Homo sapiens EPHB3 (Ephrin type-B receptor 3)

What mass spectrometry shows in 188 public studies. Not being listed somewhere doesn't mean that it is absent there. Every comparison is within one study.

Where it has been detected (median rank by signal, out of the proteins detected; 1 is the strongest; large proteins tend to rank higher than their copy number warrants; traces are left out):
head and neck squamous cell carcinoma tumor: #390 of 9200 (1 study)
GP2d cells: #820 of 6200 (1 study)
neuroepithelial stem cells: #630 of 3200 (1 study)
SW1463 cells: #1200 of 8600 (1 study)
urine: #560 of 1700 (8 studies, middle half 500 to 760)
colorectal cancer organoids: #1100 of 6200 (1 study)
Ewing sarcoma cells: #1300 of 7300 (1 study)
differentiated neural progenitor cells: #1200 of 5900 (1 study)
OV81.2 cells: #1400 of 7200 (1 study)
22Rv1 cells: #1400 of 6700 (3 studies, 1200 to 4900)
D283 Med cells: #1700 of 9600 (1 study)
colon organoids: #1600 of 7500 (1 study)
OVCAR-3 cells: #1600 of 7300 (1 study)
amniotic fluid: #810 of 1700 (2 studies, 780 to 850)
LS174T cells: #1500 of 4700 (2 studies, 1400 to 1500)
iPSC-derived cardioids: #1500 of 4600 (1 study)
PEO1 cells: #1800 of 6300 (1 study)
LS180 cells: #2600 of 11000 (1 study)
colorectal adenoma: #1900 of 5200 (2 studies, 1500 to 2200)
kidney organoids: #1600 of 3500 (1 study)
BT-20 cells: #2500 of 8100 (1 study)
prefrontal cortex: #2600 of 8500 (1 study)
colorectal tumor: #2200 of 6100 (3 studies, 2000 to 4400)
organotypic epidermis: #2400 of 6700 (1 study)
iPSC-derived neural cells: #2700 of 8300 (1 study)
OCI-AML3 cells: #2000 of 4300 (1 study)
OV231 cells: #2700 of 7200 (1 study)
keratinocytes: #2100 of 4300 (1 study)
prostate cancer organoids: #2800 of 7100 (1 study)
iPSC-derived microglia: #2700 of 6700 (2 studies, 1700 to 3700)
Kasumi-1 cells: #2300 of 4500 (1 study)
skin: #2400 of 5200 (3 studies, 580 to 2900)
colon: #2300 of 4300 (1 study)
midbrain organoids: #2800 of 6300 (1 study)
iPSC-derived neurons: #3200 of 8200 (2 studies, 2100 to 4300)
cardiac organoids: #2500 of 5000 (2 studies, 1700 to 3300)
KCNR cells: #3400 of 8700 (1 study)
U251 cells: #2800 of 5700 (2 studies, 1900 to 3700)
cardiac microtissues: #2000 of 2800 (1 study)
HFFF-TERT fibroblasts (Homo sapiens with human cytomegalovirus): #2800 of 5800 (1 study)
fibroblasts: #3300 of 7600 (1 study)
diffuse intrinsic pontine glioma cells: #2300 of 3800 (1 study)
iPSC-derived astrocytes: #3100 of 6800 (2 studies, 1800 to 4500)
SW480 cells: #3600 of 8500 (2 studies, 2100 to 5100)
cortical organoids: #2700 of 4900 (2 studies)
transplanted colon organoids: #2700 of 4700 (1 study)
lentoid bodies: #3600 of 8700 (1 study)
breast tumor: #2900 of 5400 (2 studies, 2600 to 3200)
nasal mucosa: #2500 of 4000 (1 study)
SW480 and SW620 cells: #2400 of 3700 (1 study)
ovarian tumor: #3300 of 6800 (2 studies, 2200 to 4400)
Mast97 cells: #3800 of 8700 (1 study)
HaCaT cells (Homo sapiens with Human alphaherpesvirus 1): #3100 of 5800 (1 study)
iPSC-derived cortical neurons: #2800 of 4600 (1 study)
choroid plexus organoids: #3300 of 6300 (1 study)
esophagus: #3300 of 5900 (2 studies, 2600 to 4000)
MCF7 cells: #3700 of 7500 (6 studies, 790 to 4700)
induced pluripotent stem cells: #3800 of 7900 (4 studies, 2700 to 4900)
cerebral organoids: #3700 of 7200 (4 studies, 3300 to 4600)
skin tumor: #3500 of 6500 (1 study)
A375 cells: #3500 of 6200 (3 studies, 3300 to 4300)
WM239A cells: #3700 of 7100 (1 study)
skin organoid epidermis: #3700 of 7100 (1 study)
skin fibroblasts: #3800 of 7300 (2 studies, 3200 to 4500)
GSC456 glioblastoma stem cells: #3700 of 7000 (1 study)
induced neurons: #4000 of 8000 (2 studies, 3900 to 4200)
colon mucosa: #3200 of 4900 (1 study)
dermal fibroblasts: #3600 of 6100 (4 studies, 1700 to 4500)
exocrine pancreas: #3800 of 6700 (1 study)
iPSC-derived dopaminergic neurons: #4300 of 8800 (1 study)
LNCaP AI cells: #3800 of 6700 (1 study)
BT-474 cells: #4200 of 8000 (2 studies, 3300 to 5000)
N/TERT-1 keratinocytes: #3900 of 6900 (1 study)
breast: #4000 of 7300 (1 study)
iPSC-derived cardiomyocytes: #3600 of 6000 (3 studies, 1400 to 4300)
induced hepatocytes: #3700 of 5900 (1 study)
MCF10A cells: #4400 of 7800 (2 studies, 2800 to 6000)
HaCaT cells: #4300 of 7700 (2 studies, 3600 to 5100)
TT cells: #4500 of 8100 (1 study)
brain organoids (Homo sapiens with Oropouche virus): #3600 of 5200 (1 study)
HT-29 cells: #4900 of 9400 (2 studies, 4200 to 5600)
pancreas: #4000 of 6200 (1 study)
T47D cells: #3900 of 5900 (1 study)
mammary xenograft tumor (Homo sapiens with Mus musculus): #4600 of 8100 (1 study)
MAST109 cells: #4800 of 8700 (1 study)
tumor: #4100 of 6200 (1 study)
iPSC-derived macrophages: #5000 of 9100 (1 study)
prostate cancer cells: #5200 of 9600 (1 study)
iPSC-derived neuronal cells: #4600 of 7600 (1 study)
MFM223 and MDA-MB-231 cells: #4500 of 6900 (1 study)
white matter: #4500 of 6900 (1 study)
MCF7 and T47D cells: #4700 of 7400 (1 study)
MDA-MB-468 cells: #4500 of 6700 (3 studies, 2300 to 4600)
iPSC-derived cardiac cells: #4600 of 6800 (1 study)
HCT116 cells: #5300 of 9000 (1 study)
LS1034 cells: #5000 of 7900 (1 study)
SW620 cells: #5100 of 7900 (1 study)
PC-3 cells: #5100 of 7900 (2 studies, 4000 to 6200)
pancreatic tumor: #5000 of 7600 (1 study)
SH-SY5Y cells: #5300 of 8400 (3 studies, 3500 to 5700)
Ishikawa cells: #4800 of 6800 (1 study)
1321N1 cells: #6000 of 11000 (1 study)
neural stem cells: #5300 of 8400 (2 studies, 3700 to 6900)
liver metastasis: #4900 of 7000 (1 study)
articular chondrocytes: #5000 of 7200 (1 study)
urothelial cells (Homo sapiens with BK polyomavirus): #5200 of 7500 (1 study)
urothelial cells: #5200 of 7500 (1 study)
MIA PaCa-2 cells: #5600 of 8600 (1 study)
SEM cells: #5600 of 8100 (1 study)
NCI-H660 cells: #6100 of 9500 (1 study)
LNCaP cells: #6000 of 8800 (1 study)
SK-MEL-28 cells: #6700 of 11000 (1 study)

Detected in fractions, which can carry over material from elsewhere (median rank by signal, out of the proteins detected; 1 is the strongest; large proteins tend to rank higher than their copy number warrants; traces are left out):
N/TERT keratinocytes, cell surface: #130 of 2800 (1 study)
HaCaT cells, cell surface: #93 of 1100 (1 study)
HFFF-TERT fibroblasts, cell surface: #150 of 1900 (2 studies, 120 to 190)
DOK cells, migrasomes: #170 of 2300 (1 study)
colorectal cancer organoids, culture medium: #220 of 3700 (1 study)
Ewing sarcoma xenograft tumors, plasma membrane (Homo sapiens with Mus musculus): #200 of 1800 (1 study)
SEM cells, cell surface: #340 of 2400 (1 study)
MDA-MB-468 cells, culture medium: #430 of 2400 (1 study)
OVCAR-8 cells, cell surface: #350 of 1300 (1 study)
LS1034 cells, culture medium: #820 of 5700 (1 study)
iPSC-derived astrocytes, extracellular vesicles: #870 of 3600 (1 study)
LAPC-4 cells, extracellular vesicles: #1100 of 5600 (1 study)
iPSC-derived astrocytes, extracellular vesicles (Homo sapiens with JC polyomavirus): #1000 of 3600 (1 study)
Kelly cells, plasma membrane: #1000 of 3400 (1 study)
rhabdomyosarcoma cells, membranes: #1200 of 4500 (1 study)

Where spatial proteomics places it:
plasma membrane: U2OS cells, SGBS preadipocytes, iNeurons

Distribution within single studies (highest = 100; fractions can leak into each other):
breast cancer cell lines 100, upper aerodigestive tract cancer cell lines 95, bone cancer cell lines 90, stomach cancer cell lines 88, down to haematopoietic and lymphoid cancer cell lines 29
HCC1569 cells 100, SK-BR-3 cells 76, HCC1937 cells 49, HCC1954 cells 39, down to BT-549 cells 23
T47D cells 100, HCC1419 cells 54, MCF7 cells 49, MDA-MB-157 cells 45, down to SUM149PT cells 30
HCC1599 cells 100, HCC2157 cells 74, MDA-MB-453 cells 51, SUM185PE cells 44, down to BT-549 cells 29
SEM cells cell surface 100, REH cells cell surface 13, RS4;11 cells cell surface 9, SUP-B15 cells cell surface 4, down to EBV B lymphoblastoid cells cell surface 1
Kasumi-10 cells 100, COG-LL-355h cells 82, TMD5 cells 68, MHH-CALL-3 cells 65, down to MOLT-3 cells 6
NCI-H1437 cells culture medium 100, NCI-H1975 cells culture medium 21, NCI-H23 cells culture medium 5
fractions of DiFi cells: extracellular vesicles 100, heavy extracellular vesicles 11

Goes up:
human 22Rv1 prostate cancer cells vs human RWPE-1 benign prostate epithelial cells | 22Rv1 prostate cancer cells vs benign RWPE-1 cells, both in MEM | 4.5x (n=3)
human A375 melanoma cells | CR-1-31-B (10 nM, 36 h) vs DMSO | 1.9x (n=4)
human acute myeloid leukaemia cells | TGS1 knockdown vs control shRNA | 1.5x (n=3)
extracellular vesicles isolated from the interstitium of human colon tissue | colon tumour vs non-tumour mucosa | 2.2x (n=10)
colon tissue from colorectal cancer patients | colorectal cancer tumor vs adjacent normal tissue | 2.1x (n=45)
10-week cortical organoids differentiated from human induced pluripotent stem cells vs human induced pluripotent stem cells (UCLiOO017-A-1 line) | cortical organoids (BrainPhys medium) vs undifferentiated iPSCs | quantified only in BrainPhys organoid (n=3)
cultured human cells (FamC set) | Torin plus CK2 inhibitor vs Torin alone | 1.5x (n=4)
human neural stem cells differentiated in culture for 14 days vs human neural stem cells in culture | 14 days of differentiation (PBS) vs undifferentiated | 2.4x (n=3)
embryoid bodies differentiated from human H9 embryonic stem cells vs human H9 embryonic stem cells | embryoid body differentiation vs undifferentiated stem cells | 2x (n=3)
patient-derived GNS166 glioma stem cells cultured as adherent neural stem cell cultures | 5 µM FRB44 vs untreated | 1.6x (n=4)
patient-derived GNS166 glioma stem cells cultured as adherent neural stem cell cultures | 5 µM FRB56 vs untreated | 1.7x (n=4)
human Hap1 cells | chloroquine vs untreated | 2.3x (n=2)
human Hap1 cells | chloroquine vs untreated, both DDI2 knockout | 2.3x (n=2)
lysosomes purified from human HEK293T cells | LYSET knockout vs wild type | 3.1x (n=3)
induced hepatocytes differentiated from human iPSCs in culture vs human induced pluripotent stem cells | induced hepatocytes vs iPSCs, both control | 3.2x (n=5)
H9 human embryonic stem cells differentiating into induced neurons by NGN2 induction | day 1 vs day 0 of neuronal differentiation | 1.9x (n=2)
H9 human embryonic stem cells differentiating into induced neurons by NGN2 induction | day 2 vs day 0 of neuronal differentiation | 3.2x (n=2)
H9 human embryonic stem cells differentiating into induced neurons by NGN2 induction | day 4 vs day 0 of neuronal differentiation | 4.2x (n=2)
H9 human embryonic stem cells differentiating into induced neurons by NGN2 induction | day 6 vs day 0 of neuronal differentiation | 3.7x (n=2); this study has 3 more such comparisons
human iPSC-derived cardiomyocytes | day 60 vs day 5 of maturation, wild type | 2.9x (n=3)
human iPSC-derived cardiomyocytes | day 60 vs day 5 of maturation, cTnC D65A mutant | 2.3x (n=3)
human Ff-I01 iPSCs differentiated into hepatocyte-like cells in 2D culture | day 4 of differentiation vs day 0 iPSCs | 3.8x (n=2)
human Ff-I01 iPSCs differentiated into hepatocyte-like cells in 2D culture | day 7 of differentiation vs day 0 iPSCs | 5.5x (n=3)
human Ff-I01 iPSCs differentiated into hepatocyte-like cells in 2D culture | day 9 of differentiation vs day 0 iPSCs | 5.8x (n=3)
human Ff-I01 iPSCs differentiated into hepatocyte-like cells in 2D culture | day 11 of differentiation vs day 0 iPSCs | 4.4x (n=3); this study has 2 more such comparisons
human MCF7 breast cancer cells | STARD7 shRNA knockdown vs control shRNA | 2x (n=3)
primary human myotubes differentiated in culture from skeletal muscle myoblasts in serum-free medium | day 10 vs day 1 of differentiation, with IGF1 | 1.8x (n=4)
human PANC-1 pancreatic cancer cells | RMC-7977 (168 h) vs DMSO | 1.6x (n=3)
laser-microdissected cells from formalin-fixed prostate tissue of a patient with signet ring cell carcinoma | signet ring carcinoma cells vs non-cancerous epithelial cells | 2.2x (n=3)
human ReNcell neural stem cells differentiated into neurons | day 18 vs day 0 of neuronal induction, 3D culture | 1.4x (n=2)
human VCaP prostate cancer cells after 2 days in hormone-deprived medium | 1 nM R1881 for 28 h vs DMSO | 1.9x (n=3)

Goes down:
amniotic fluid supernatant from human fetal pregnancies | myelomeningocele vs healthy fetuses | 1.5x (n=18)
primary normal human bronchial epithelial cells (NHBE) grown in culture | SARS-CoV-2 infection vs mock, both vehicle-treated | quantified only in mock vehicle (n=6)
differentiated epithelial cells of human colon organoids grown in vitro vs stem cells of human colon organoids grown in vitro | differentiated cells vs stem cells | 3.7x (n=3)
colorectal carcinoma tissue vs colorectal adenoma tissue | colorectal cancer vs adenoma | 1.7x (n=30)
human neocortex-derived neuroepithelial stem cell cultures | 30 days of differentiation vs undifferentiated stem cells | 19x (n=3)
human neocortex-derived neuroepithelial stem cell cultures | 60 days of differentiation vs undifferentiated stem cells | 23x (n=3)
human neocortex-derived neuroepithelial stem cell cultures | 90 days of differentiation vs undifferentiated stem cells | 23x (n=3)
human neocortex-derived neuroepithelial stem cell cultures | 120 days of differentiation vs undifferentiated stem cells | 13x (n=2)
human HFFF-TERT fibroblasts | vaccinia virus 6 h vs 18 h mock | 1.5x (n=3)
human HFFF-TERT fibroblasts | vaccinia virus 8 h vs 18 h mock | 1.6x (n=3)
human HFFF-TERT fibroblasts | vaccinia virus 12 h vs 18 h mock | 1.7x (n=3)
human HFFF-TERT fibroblasts | vaccinia virus 18 h vs 18 h mock | 2x (n=3)
human HFFF-TERT fibroblasts, cell-surface glycoprotein enrichment | vaccinia virus infection (18 h) vs mock | 5.2x (n=2)
human iPSC-derived cells carrying doxycycline-inducible NGN2, cultured feeder-free | day 7 of neuronal induction vs undifferentiated iPSCs | 1.7x (n=3)
human induced pluripotent stem cells 201B7 vs human dermal fibroblasts HDF1388 in culture | iPSC 201B7 vs parental dermal fibroblasts | quantified only in Fibroblasts (n=3)
small extracellular vesicles from the supernatant of human iPSC-derived astrocytes | TNFα and IL-1β stimulation (14 days) vs unstimulated | 2.3x (n=5)
human KOLF2.1J iPSCs differentiated into neurons in culture | day 3 of neuronal differentiation vs undifferentiated iPSCs | 2.2x (n=5)
human KOLF2.1J iPSCs differentiated into neurons in culture | day 7 of neuronal differentiation vs undifferentiated iPSCs | 3.5x (n=5)
human KOLF2.1J iPSCs differentiated into neurons in culture | day 10 of neuronal differentiation vs undifferentiated iPSCs | 1.8x (n=5)
human jejunal enteroids derived from adult stem cells | basal-out suspension culture vs Matrigel culture, both in differentiation medium for 6 days | quantified only in Matrigel enteroids (n=4)
human jejunal enteroids derived from adult stem cells | apical-out suspension culture vs Matrigel culture, both in differentiation medium for 6 days | quantified only in Matrigel enteroids (n=4)
human LNCaP prostate cancer cells vs human RWPE-1 benign prostate epithelial cells | LNCaP prostate cancer cells vs benign RWPE-1 cells, both in MEM | 2.3x (n=3)
human LNCaP cells grown in charcoal-stripped serum medium | 10 nM R1881 vs ethanol vehicle | 1.8x (n=3)
human LNCaP cells | compound T (48 h) vs DMSO | 1.5x (n=3)
human NCI-H1944 lung adenocarcinoma cells | IFN-γ (24 h) vs no IFN-γ, both with negative control siRNA | 1.4x (n=3)
human NCI-H1944 lung adenocarcinoma cells | IFN-γ (48 h) vs no IFN-γ, both with negative control siRNA | 1.5x (n=3)
human NCI-H1944 lung adenocarcinoma cells | IFN-γ (48 h) vs no IFN-γ, both with PTP4A1 siRNA | 1.4x (n=3)
human induced pluripotent stem cell-derived retinal pigment epithelium monolayers | 12 h after enzymatic dissociation vs undissociated monolayer | 1.7x (n=3)
human induced pluripotent stem cell-derived retinal pigment epithelium monolayers | 48 h after enzymatic dissociation vs undissociated monolayer | 1.7x (n=3)
in vitro differentiated human SGBS adipocytes | rosiglitazone vs DMSO (8 days) | 2x (n=3)
in vitro differentiated human SGBS adipocytes | 10 µM TCBPS vs DMSO (8 days) | 1.6x (n=4)
human SW1222 colorectal cancer cells | acidic pH 6.4 vs pH 7.4, both in hypoxia | 1.6x (n=3)
human U251 glioblastoma cells under continuous temozolomide treatment | temozolomide for 6 days vs untreated | 1.7x (n=5)
human U251 glioblastoma cells under continuous temozolomide treatment | temozolomide for 10 days vs untreated | 2x (n=5)
human U251 glioblastoma cells under continuous temozolomide treatment | temozolomide for 13 days vs untreated | 2x (n=5)
human U251 glioblastoma cells under continuous temozolomide treatment | temozolomide for 21 days vs untreated | 2.8x (n=5)
urine of adult people | CKD stage 3 vs healthy controls | 6.3x (n=6)
urine of adult people | CKD stage 5 vs healthy controls | 6.4x (n=6)
urine of adult people | CKD stage 5 vs CKD stage 1 | 3.6x (n=9)
urine of people in living kidney transplantation | recipients 4 weeks after transplantation vs donors before transplantation | 1.8x (n=23)

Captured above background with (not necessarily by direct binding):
streptavidin pull-downs from patient-derived glioblastoma culture U3047MG | endocytosed biotinylated capture vs control capture, hypoxia | 3.3x (n=3)
streptavidin pull-downs from patient-derived glioblastoma culture U3017MG | surface-biotinylated capture vs control capture, hypoxia | 31x (n=3)
streptavidin pull-downs from patient-derived glioblastoma culture U3017MG | endocytosed biotinylated capture vs control capture, hypoxia | 6.7x (n=3)
NeutrAvidin pull-downs from polarized human T84 cell monolayers on transwell inserts | basolateral biotinylated pull-down vs non-biotinylated background | 2.4x (n=4)

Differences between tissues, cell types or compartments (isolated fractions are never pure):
conditioned medium of human DiFi colorectal cancer cells | exomeres vs extracellular vesicle pellet, 2D culture | quantified only in EV pellet 2D (n=3)
conditioned medium of human DiFi colorectal cancer cells | supermeres vs extracellular vesicle pellet, 3D culture | 9.1x higher (n=3)
conditioned medium of human DiFi colorectal cancer cells grown in a 3D hollow-fiber bioreactor | heavy EVs vs small EVs | 4.2x lower (n=4)
conditioned medium of human DiFi colorectal cancer cells grown in a 3D hollow-fiber bioreactor | non-vesicular fraction vs small EVs | quantified only in Small EVs (n=4)
Homo sapiens cell surface | RS4;11 B-ALL cells vs EBV B lymphoblastoid cells | 9.5x higher (n=3)

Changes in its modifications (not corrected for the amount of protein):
Y600 phosphotyrosine (P54753): orthotopic xenograft tumours of human HPAF-II pancreatic cancer cells in NSG mice | ETC-159 (56 h) vs vehicle | 5.7x lower (n=5)
Y754 phosphotyrosine (P54753): orthotopic xenograft tumours of human HPAF-II pancreatic cancer cells in NSG mice | ETC-159 (56 h) vs vehicle | 7x lower (n=5)
Y792 phosphotyrosine (P54753): orthotopic xenograft tumours of human HPAF-II pancreatic cancer cells in NSG mice | ETC-159 (56 h) vs vehicle | 3x lower (n=5)